Gallus gallus P-type domain-containing protein (MGAM) [A0A1D5P703]

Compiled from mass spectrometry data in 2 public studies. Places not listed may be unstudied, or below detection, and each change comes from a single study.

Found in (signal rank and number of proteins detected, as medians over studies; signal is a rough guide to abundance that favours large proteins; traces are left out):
- blood plasma [rank 370 of 660 (1 study)]

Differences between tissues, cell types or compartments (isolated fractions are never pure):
- Gallus gallus embryo cells; migrasomes (collagen) vs cell body: 2.6x higher (n=3)
- Gallus gallus embryo cells; migrasomes (trypsin) vs cell body: 2.3x higher (n=2)